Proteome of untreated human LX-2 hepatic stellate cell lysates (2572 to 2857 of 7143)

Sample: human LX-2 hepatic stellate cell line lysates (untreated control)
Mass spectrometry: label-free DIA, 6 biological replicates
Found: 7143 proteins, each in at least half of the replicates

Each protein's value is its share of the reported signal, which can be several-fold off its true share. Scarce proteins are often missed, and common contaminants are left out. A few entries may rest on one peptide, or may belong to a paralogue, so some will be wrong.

| rank | gene name | name | amount (ppm) |
| --- | --- | --- | --- |
| 2572 | TOMM7 | Mitochondrial import receptor subunit TOM7 homolog | 52 |
| 2573 | GHITM | Growth hormone-inducible transmembrane protein | 52 |
| 2574 | TBL2 | Transducin beta-like protein 2 | 52 |
| 2575 | FUCA1 | Tissue alpha-L-fucosidase | 52 |
| 2576 | IRS1 | Insulin receptor substrate 1 | 52 |
| 2577 | GPKOW | G-patch domain and KOW motifs-containing protein | 52 |
| 2578 | CD46 | Membrane cofactor protein | 52 |
| 2579 | LAMTOR1 | Ragulator complex protein LAMTOR1 | 52 |
| 2580 | DIDO1 | Death-inducer obliterator 1 | 52 |
| 2581 | TEX264 | Testis-expressed protein 264 | 52 |
| 2582 | SDC1 | Syndecan-1 | 52 |
| 2583 | RPAP3 | RNA polymerase II-associated protein 3 | 52 |
| 2584 | HSPA6 | Heat shock 70 kDa protein 6 | 52 |
| 2585 | SHPK | Sedoheptulokinase | 52 |
| 2586 | NADK2 | NAD kinase 2, mitochondrial | 52 |
| 2587 | CHMP5 | Charged multivesicular body protein 5 | 52 |
| 2588 | TNC | Tenascin | 52 |
| 2589 | UNC119B | Protein unc-119 homolog B | 52 |
| 2590 | EXOC3 | Exocyst complex component 3 | 52 |
| 2591 | RNF7 | RING-box protein 2 | 52 |
| 2592 | EXOC1 | Exocyst complex component 1 | 52 |
| 2593 | HYPK | Huntingtin-interacting protein K | 52 |
| 2594 | PAK4 | Serine/threonine-protein kinase PAK 4 | 52 |
| 2595 | PKLR | Pyruvate kinase PKLR | 52 |
| 2596 | KDM3B | Lysine-specific demethylase 3B | 52 |
| 2597 | PAPSS2 | Bifunctional 3'-phosphoadenosine 5'-phosphosulfate synthase 2 | 52 |
| 2598 | MARCKSL1 | MARCKS-related protein | 52 |
| 2599 | MRC2 | C-type mannose receptor 2 | 52 |
| 2600 | CSTF3 | Cleavage stimulation factor subunit 3 | 52 |
| 2601 | CXXC1 | CXXC-type zinc finger protein 1 | 52 |
| 2602 | PIGK | GPI-anchor transamidase | 52 |
| 2603 | SPRYD4 | SPRY domain-containing protein 4 | 51 |
| 2604 | DPF2 | Zinc finger protein ubi-d4 | 51 |
| 2605 | GNG10 | Guanine nucleotide-binding protein G(I)/G(S)/G(O) subunit gamma-10 | 51 |
| 2606 | POLR2I | DNA-directed RNA polymerase II subunit RPB9 | 51 |
| 2607 | MAPRE3 | Microtubule-associated protein RP/EB family member 3 | 51 |
| 2608 | ZNF622 | Cytoplasmic 60S subunit biogenesis factor ZNF622 | 51 |
| 2609 | GGCT | Gamma-glutamylcyclotransferase | 51 |
| 2610 | UBE2T | Ubiquitin-conjugating enzyme E2 T | 51 |
| 2611 | PIH1D1 | PIH1 domain-containing protein 1 | 51 |
| 2612 | MYO18A | Unconventional myosin-XVIIIa | 51 |
| 2613 | TMA7 | Translation machinery-associated protein 7 | 51 |
| 2614 | GOLGB1 | Golgin subfamily B member 1 | 51 |
| 2615 | MRPL45 | Large ribosomal subunit protein mL45 | 51 |
| 2616 | ARAP1 | Arf-GAP with Rho-GAP domain, ANK repeat and PH domain-containing protein 1 | 51 |
| 2617 | NDUFA5 | NADH dehydrogenase [ubiquinone] 1 alpha subcomplex subunit 5 | 51 |
| 2618 | GALT | Galactose-1-phosphate uridylyltransferase | 51 |
| 2619 | TELO2 | Telomere length regulation protein TEL2 homolog | 51 |
| 2620 | MRPL46 | Large ribosomal subunit protein mL46 | 51 |
| 2621 | LZTFL1 | Leucine zipper transcription factor-like protein 1 | 51 |
| 2622 | COMMD6 | COMM domain-containing protein 6 | 51 |
| 2623 | ATP6V0C | V-type proton ATPase 16 kDa proteolipid subunit c | 51 |
| 2624 | NCDN | Neurochondrin | 51 |
| 2625 | SP100 | Nuclear autoantigen Sp-100 | 51 |
| 2626 | THRAP3 | Thyroid hormone receptor-associated protein 3 | 51 |
| 2627 | MYD88 | Myeloid differentiation primary response protein MyD88 | 51 |
| 2628 | DCAF7 | DDB1- and CUL4-associated factor 7 | 51 |
| 2629 | AIDA | Axin interactor, dorsalization-associated protein | 51 |
| 2630 | NUDT3 | Diphosphoinositol polyphosphate phosphohydrolase 1 | 51 |
| 2631 | ACTR1B | Beta-centractin | 51 |
| 2632 | DCBLD2 | Discoidin, CUB and LCCL domain-containing protein 2 | 51 |
| 2633 | PSMG2 | Proteasome assembly chaperone 2 | 50 |
| 2634 | EXOSC10 | Exosome complex component 10 | 50 |
| 2635 | SCRN3 | Secernin-3 | 50 |
| 2636 | PUS7 | Pseudouridylate synthase 7 homolog | 50 |
| 2637 | SF3B5 | Splicing factor 3B subunit 5 | 50 |
| 2638 | IFT25 | Intraflagellar transport protein 25 homolog | 50 |
| 2639 | IRF2BPL | Probable E3 ubiquitin-protein ligase IRF2BPL | 50 |
| 2640 | TTC27 | Tetratricopeptide repeat protein 27 | 50 |
| 2641 | STARD10 | START domain-containing protein 10 | 50 |
| 2642 | IAH1 | Isoamyl acetate-hydrolyzing esterase 1 homolog | 50 |
| 2643 | PIP4K2B | Phosphatidylinositol 5-phosphate 4-kinase type-2 beta | 50 |
| 2644 | MAP4K4 | Mitogen-activated protein kinase kinase kinase kinase 4 | 50 |
| 2645 | PPIL4 | Peptidyl-prolyl cis-trans isomerase-like 4 | 50 |
| 2646 | NDUFA12 | NADH dehydrogenase [ubiquinone] 1 alpha subcomplex subunit 12 | 50 |
| 2647 | CHM | Rab proteins geranylgeranyltransferase component A 1 | 50 |
| 2648 | DHX29 | ATP-dependent RNA helicase DHX29 | 50 |
| 2649 | ISOC1 | Isochorismatase domain-containing protein 1 | 50 |
| 2650 | SRGAP2 | SLIT-ROBO Rho GTPase-activating protein 2 | 50 |
| 2651 | PTPN23 | Tyrosine-protein phosphatase non-receptor type 23 | 50 |
| 2652 | CHD8 | Chromodomain-helicase-DNA-binding protein 8 | 50 |
| 2653 | WFS1 | Wolframin | 50 |
| 2654 | SPART | Spartin | 50 |
| 2655 | SLC3A2 | Amino acid transporter heavy chain SLC3A2 | 50 |
| 2656 | CUL2 | Cullin-2 | 50 |
| 2657 | BRI3BP | BRI3-binding protein | 50 |
| 2658 | PHAX | Phosphorylated adapter RNA export protein | 50 |
| 2659 | SNW1 | SNW domain-containing protein 1 | 50 |
| 2660 | ALG5 | Dolichyl-phosphate beta-glucosyltransferase | 50 |
| 2661 | MAD1L1 | Mitotic spindle assembly checkpoint protein MAD1 | 50 |
| 2662 | TIMM44 | Mitochondrial import inner membrane translocase subunit TIM44 | 50 |
| 2663 | FBXO4 | F-box only protein 4 | 50 |
| 2664 | CC2D1A | Coiled-coil and C2 domain-containing protein 1A | 50 |
| 2665 | XPO4 | Exportin-4 | 50 |
| 2666 | RHOT2 | Mitochondrial Rho GTPase 2 | 50 |
| 2667 | MTMR2 | Phosphatidylinositol-3,5-bisphosphate 3-phosphatase MTMR2 | 50 |
| 2668 | BCAM | Basal cell adhesion molecule | 50 |
| 2669 | FAT3 | Protocadherin Fat 3 | 50 |
| 2670 | PIGU | GPI-anchor transamidase component PIGU | 50 |
| 2671 | FABP5 | Fatty acid-binding protein 5 | 50 |
| 2672 | CLPX | ATP-dependent clpX-like chaperone, mitochondrial | 50 |
| 2673 | PLEKHO2 | Pleckstrin homology domain-containing family O member 2 | 49 |
| 2674 | USP47 | Ubiquitin carboxyl-terminal hydrolase 47 | 49 |
| 2675 | CUL4A | Cullin-4A | 49 |
| 2676 | CEP97 | Centrosomal protein of 97 kDa | 49 |
| 2677 | DCTN5 | Dynactin subunit 5 | 49 |
| 2678 | XPO5 | Exportin-5 | 49 |
| 2679 | IL6ST | Interleukin-6 receptor subunit beta | 49 |
| 2680 | ARMC1 | Armadillo repeat-containing protein 1 | 49 |
| 2681 | PLCL2 | Inactive phospholipase C-like protein 2 | 49 |
| 2682 | TMTC3 | Protein O-mannosyl-transferase TMTC3 | 49 |
| 2683 | MXRA7 | Matrix-remodeling-associated protein 7 | 49 |
| 2684 | JUP | Junction plakoglobin | 49 |
| 2685 | ANAPC5 | Anaphase-promoting complex subunit 5 | 49 |
| 2686 | MRPS9 | Small ribosomal subunit protein uS9m | 49 |
| 2687 | HIKESHI | Protein Hikeshi | 49 |
| 2688 | COX7A2 | Cytochrome c oxidase subunit 7A2, mitochondrial | 49 |
| 2689 | SARM1 | NAD(+) hydrolase SARM1 | 49 |
| 2690 | TPMT | Thiopurine S-methyltransferase | 49 |
| 2691 | LHPP | Phospholysine phosphohistidine inorganic pyrophosphate phosphatase | 49 |
| 2692 | CNOT9 | CCR4-NOT transcription complex subunit 9 | 49 |
| 2693 | ME3 | NADP-dependent malic enzyme, mitochondrial | 49 |
| 2694 | CASK | Peripheral plasma membrane protein CASK | 49 |
| 2695 | NTPCR | Cancer-related nucleoside-triphosphatase | 49 |
| 2696 | WASH6P | WAS protein family homolog 6 | 49 |
| 2697 | DNMBP | Dynamin-binding protein | 49 |
| 2698 | OVCA2 | Esterase OVCA2 | 49 |
| 2699 | SEPHS1 | Selenide, water dikinase 1 | 49 |
| 2700 | ALS2 | Alsin | 49 |
| 2701 | FAM120B | Constitutive coactivator of peroxisome proliferator-activated receptor gamma | 49 |
| 2702 | LRWD1 | Leucine-rich repeat and WD repeat-containing protein 1 | 49 |
| 2703 | DCPS | m7GpppX diphosphatase | 49 |
| 2704 | ALG9 | Alpha-1,2-mannosyltransferase ALG9 | 49 |
| 2705 | EXOSC2 | Exosome complex component RRP4 | 48 |
| 2706 | MOV10 | Helicase MOV-10 | 48 |
| 2707 | IGF2BP3 | Insulin-like growth factor 2 mRNA-binding protein 3 | 48 |
| 2708 | C2CD5 | C2 domain-containing protein 5 | 48 |
| 2709 | MRPL10 | Large ribosomal subunit protein uL10m | 48 |
| 2710 | MT-ATP8 | ATP synthase F(0) complex subunit 8 | 48 |
| 2711 | NOP56 | Nucleolar protein 56 | 48 |
| 2712 | SUMF2 | Inactive C-alpha-formylglycine-generating enzyme 2 | 48 |
| 2713 | ENOPH1 | Enolase-phosphatase E1 | 48 |
| 2714 | MRPL43 | Large ribosomal subunit protein mL43 | 48 |
| 2715 | VTI1B | Vesicle transport through interaction with t-SNAREs homolog 1B | 48 |
| 2716 | HSD17B11 | Estradiol 17-beta-dehydrogenase 11 | 48 |
| 2717 | GRWD1 | Glutamate-rich WD repeat-containing protein 1 | 48 |
| 2718 | PIP4P1 | Type 1 phosphatidylinositol 4,5-bisphosphate 4-phosphatase | 48 |
| 2719 | TPRKB | EKC/KEOPS complex subunit TPRKB | 48 |
| 2720 | TWSG1 | Twisted gastrulation protein homolog 1 | 48 |
| 2721 | VKORC1L1 | Vitamin K epoxide reductase complex subunit 1-like protein 1 | 48 |
| 2722 | CWC27 | Spliceosome-associated protein CWC27 homolog | 48 |
| 2723 | ZFYVE19 | Abscission/NoCut checkpoint regulator | 48 |
| 2724 | GOPC | Golgi-associated PDZ and coiled-coil motif-containing protein | 48 |
| 2725 | ATG5 | Autophagy protein 5 | 48 |
| 2726 | PTPRF | Receptor-type tyrosine-protein phosphatase F | 48 |
| 2727 | SMARCD2 | SWI/SNF-related matrix-associated actin-dependent regulator of chromatin subfamily D member 2 | 48 |
| 2728 | CISD2 | CDGSH iron-sulfur domain-containing protein 2 | 48 |
| 2729 | MFGE8 | Lactadherin | 48 |
| 2730 | VAMP2 | Vesicle-associated membrane protein 2 | 48 |
| 2731 | LARP7 | La-related protein 7 | 48 |
| 2732 | MBD2 | Methyl-CpG-binding domain protein 2 | 48 |
| 2733 | ATP6V1H | V-type proton ATPase subunit H | 48 |
| 2734 | RASSF2 | Ras association domain-containing protein 2 | 48 |
| 2735 | TMEM11 | Transmembrane protein 11, mitochondrial | 48 |
| 2736 | TM9SF1 | Transmembrane 9 superfamily member 1 | 48 |
| 2737 | LRRC20 | Leucine-rich repeat-containing protein 20 | 48 |
| 2738 | PUM1 | Pumilio homolog 1 | 48 |
| 2739 | PHF6 | PHD finger protein 6 | 48 |
| 2740 | QRICH1 | Transcriptional regulator QRICH1 | 48 |
| 2741 | LIMD2 | LIM domain-containing protein 2 | 48 |
| 2742 | SLC1A4 | Neutral amino acid transporter A | 48 |
| 2743 | ANKRD13A | Ankyrin repeat domain-containing protein 13A | 48 |
| 2744 | TAF15 | TATA-binding protein-associated factor 2N | 48 |
| 2745 | NR3C1 | Glucocorticoid receptor | 48 |
| 2746 | PPP1R8 | Nuclear inhibitor of protein phosphatase 1 | 48 |
| 2747 | SEC14L1 | SEC14-like protein 1 | 48 |
| 2748 | ANO10 | Anoctamin-10 | 48 |
| 2749 | NT5DC1 | 5'-nucleotidase domain-containing protein 1 | 48 |
| 2750 | LNPK | Endoplasmic reticulum junction formation protein lunapark | 48 |
| 2751 | CEPT1 | Choline/ethanolaminephosphotransferase 1 | 48 |
| 2752 | TOR4A | Torsin-4A | 48 |
| 2753 | STAT2 | Signal transducer and activator of transcription 2 | 48 |
| 2754 | ATP11A | Phospholipid-transporting ATPase IH | 48 |
| 2755 | MYO6 | Unconventional myosin-VI | 48 |
| 2756 | SHC1 | SHC-transforming protein 1 | 48 |
| 2757 | YIPF5 | Protein YIPF5 | 48 |
| 2758 | GATAD2A | Transcriptional repressor p66-alpha | 48 |
| 2759 | CENPE | Centromere-associated protein E | 47 |
| 2760 | FMNL3 | Formin-like protein 3 | 47 |
| 2761 | IMPACT | Protein IMPACT | 47 |
| 2762 | CMC1 | COX assembly mitochondrial protein homolog | 47 |
| 2763 | TXN2 | Thioredoxin, mitochondrial | 47 |
| 2764 | ARMT1 | Damage-control phosphatase ARMT1 | 47 |
| 2765 | TMUB1 | Transmembrane and ubiquitin-like domain-containing protein 1 | 47 |
| 2766 | INTS13 | Integrator complex subunit 13 | 47 |
| 2767 | SPATS2 | Spermatogenesis-associated serine-rich protein 2 | 47 |
| 2768 | CCDC88A | Girdin | 47 |
| 2769 | LPCAT3 | Lysophospholipid acyltransferase 5 | 47 |
| 2770 | HAGH | Hydroxyacylglutathione hydrolase, mitochondrial | 47 |
| 2771 | IWS1 | Protein IWS1 homolog | 47 |
| 2772 | NDRG2 | Protein NDRG2 | 47 |
| 2773 | SEC24D | Protein transport protein Sec24D | 47 |
| 2774 | BOD1L1 | Biorientation of chromosomes in cell division protein 1-like 1 | 47 |
| 2775 | TNIP1 | TNFAIP3-interacting protein 1 | 47 |
| 2776 | MAP4K5 | Mitogen-activated protein kinase kinase kinase kinase 5 | 47 |
| 2777 | LRRFIP2 | Leucine-rich repeat flightless-interacting protein 2 | 47 |
| 2778 | SYVN1 | E3 ubiquitin-protein ligase synoviolin | 47 |
| 2779 | PYGM | Glycogen phosphorylase, muscle form | 47 |
| 2780 | PTPN2 | Tyrosine-protein phosphatase non-receptor type 2 | 47 |
| 2781 | ARHGEF40 | Rho guanine nucleotide exchange factor 40 | 47 |
| 2782 | COL6A3 | Collagen alpha-3(VI) chain | 47 |
| 2783 | MRPL21 | Large ribosomal subunit protein bL21m | 47 |
| 2784 | NT5C | 5'(3')-deoxyribonucleotidase, cytosolic type | 47 |
| 2785 | PCDHB10 | Protocadherin beta-10 | 47 |
| 2786 | NUP37 | Nucleoporin Nup37 | 47 |
| 2787 | SON | Protein SON | 47 |
| 2788 | NELFB | Negative elongation factor B | 47 |
| 2789 | ACADS | Short-chain specific acyl-CoA dehydrogenase, mitochondrial | 47 |
| 2790 | ATG9A | Autophagy-related protein 9A | 47 |
| 2791 | CASP6 | Caspase-6 | 47 |
| 2792 | RCN2 | Reticulocalbin-2 | 47 |
| 2793 | CDK11B | Cyclin-dependent kinase 11B | 47 |
| 2794 | MRPS6 | Small ribosomal subunit protein bS6m | 47 |
| 2795 | MKI67 | Proliferation marker protein Ki-67 | 47 |
| 2796 | SMAP1 | Stromal membrane-associated protein 1 | 47 |
| 2797 | LRP1 | Prolow-density lipoprotein receptor-related protein 1 | 47 |
| 2798 | SYNE1 | Nesprin-1 | 47 |
| 2799 | UTP4 | U3 small nucleolar RNA-associated protein 4 homolog | 47 |
| 2800 | TUBGCP3 | Gamma-tubulin complex component 3 | 47 |
| 2801 | PLXNA1 | Plexin-A1 | 47 |
| 2802 | AKAP17A | A-kinase anchor protein 17A | 47 |
| 2803 | NUP62 | Nuclear pore glycoprotein p62 | 47 |
| 2804 | SERPINB1 | Leukocyte elastase inhibitor | 47 |
| 2805 | CIAO2B | Cytosolic iron-sulfur assembly component 2B | 47 |
| 2806 | ATP6AP1 | V-type proton ATPase subunit S1 | 47 |
| 2807 | POLDIP3 | Polymerase delta-interacting protein 3 | 46 |
| 2808 | TACC1 | Transforming acidic coiled-coil-containing protein 1 | 46 |
| 2809 | ASF1B | Histone chaperone ASF1B | 46 |
| 2810 | NDUFB3 | NADH dehydrogenase [ubiquinone] 1 beta subcomplex subunit 3 | 46 |
| 2811 | RABAC1 | Prenylated Rab acceptor protein 1 | 46 |
| 2812 | JAM3 | Junctional adhesion molecule C | 46 |
| 2813 | SLC4A1AP | Kanadaptin | 46 |
| 2814 | FAM162A | Protein FAM162A | 46 |
| 2815 | GNE | Bifunctional UDP-N-acetylglucosamine 2-epimerase/N-acetylmannosamine kinase | 46 |
| 2816 | ASF1A | Histone chaperone ASF1A | 46 |
| 2817 | YIPF4 | Protein YIPF4 | 46 |
| 2818 | CRABP2 | Cellular retinoic acid-binding protein 2 | 46 |
| 2819 | BCAT2 | Branched-chain-amino-acid aminotransferase, mitochondrial | 46 |
| 2820 | HNRNPLL | Heterogeneous nuclear ribonucleoprotein L-like | 46 |
| 2821 | NELFE | Negative elongation factor E | 46 |
| 2822 | DAP3 | Small ribosomal subunit protein mS29 | 46 |
| 2823 | OSBPL9 | Oxysterol-binding protein-related protein 9 | 46 |
| 2824 | KIF2C | Kinesin-like protein KIF2C | 46 |
| 2825 | TOR1AIP2 | Torsin-1A-interacting protein 2 | 46 |
| 2826 | NABP2 | SOSS complex subunit B1 | 46 |
| 2827 | BUD31 | Protein BUD31 homolog | 46 |
| 2828 | MTCL1 | Microtubule cross-linking factor 1 | 46 |
| 2829 | ELMO2 | Engulfment and cell motility protein 2 | 46 |
| 2830 | XPO6 | Exportin-6 | 46 |
| 2831 | TNFAIP2 | Tumor necrosis factor alpha-induced protein 2 | 46 |
| 2832 | ELAC2 | Zinc phosphodiesterase ELAC protein 2 | 46 |
| 2833 | HTATIP2 | Protein HTATIP2 | 46 |
| 2834 | PTP4A2 | Protein tyrosine phosphatase type IVA 2 | 46 |
| 2835 | UCKL1 | Uridine-cytidine kinase-like 1 | 46 |
| 2836 | DNAAF10 | Dynein axonemal assembly factor 10 | 46 |
| 2837 | MAPKBP1 | Mitogen-activated protein kinase-binding protein 1 | 46 |
| 2838 | HECTD1 | E3 ubiquitin-protein ligase HECTD1 | 46 |
| 2839 | YIF1B | Protein YIF1B | 46 |
| 2840 | CEP170 | Centrosomal protein of 170 kDa | 46 |
| 2841 | STRN3 | Striatin-3 | 46 |
| 2842 | FNBP1L | Formin-binding protein 1-like | 45 |
| 2843 | MEMO1 | Protein MEMO1 | 45 |
| 2844 | WASH3P/WASH2P | Putative WAS protein family homolog 3 | 45 |
| 2845 | KIF1B | Kinesin-like protein KIF1B | 45 |
| 2846 | NMD3 | 60S ribosomal export protein NMD3 | 45 |
| 2847 | YARS2 | Tyrosine--tRNA ligase, mitochondrial | 45 |
| 2848 | SKIC8 | Superkiller complex protein 8 | 45 |
| 2849 | FECH | Ferrochelatase, mitochondrial | 45 |
| 2850 | RNF181 | E3 ubiquitin-protein ligase RNF181 | 45 |
| 2851 | POLDIP2 | Polymerase delta-interacting protein 2 | 45 |
| 2852 | FAM3C | Protein FAM3C | 45 |
| 2853 | RPRD1A | Regulation of nuclear pre-mRNA domain-containing protein 1A | 45 |
| 2854 | TRMT10C | tRNA methyltransferase 10 homolog C | 45 |
| 2855 | PTPN12 | Tyrosine-protein phosphatase non-receptor type 12 | 45 |
| 2856 | PRPF38A | Pre-mRNA-splicing factor 38A | 45 |
| 2857 | EHBP1L1 | EH domain-binding protein 1-like protein 1 | 45 |